Zucchini-TurboID versus Tom20-TurboID proximity labeling in Drosophila melanogaster ovaries

Zucchini (Zuc), a piRNA-processing endonuclease, and Tom20, a subunit of the mitochondrial import receptor, both sit on the outer mitochondrial membrane. Each was fused to the biotin ligase TurboID and expressed in fly ovaries. Biotinylated peptides were enriched on streptavidin and measured by label-free mass spectrometry. Comparing the two baits asks which neighbours are specific to Zuc rather than shared by any outer-membrane protein.

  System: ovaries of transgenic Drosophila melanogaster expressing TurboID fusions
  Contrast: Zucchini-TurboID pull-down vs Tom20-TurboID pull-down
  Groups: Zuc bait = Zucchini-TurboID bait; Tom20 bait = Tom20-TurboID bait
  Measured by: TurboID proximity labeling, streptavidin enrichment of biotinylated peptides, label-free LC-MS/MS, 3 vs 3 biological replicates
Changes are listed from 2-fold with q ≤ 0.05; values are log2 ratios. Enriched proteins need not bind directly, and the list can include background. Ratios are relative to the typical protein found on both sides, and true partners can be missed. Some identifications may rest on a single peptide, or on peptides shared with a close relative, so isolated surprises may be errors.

Of 4337 proteins compared, 1 was enriched.

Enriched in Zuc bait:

| symbol | description | log2 fold change |
| --- | --- | --- |
| zuc | Mitochondrial cardiolipin hydrolase | +5.3 |

Zuc itself is the clearest difference between the two baits. Mitochondrial proteins as a class lean slightly towards the Tom20 bait.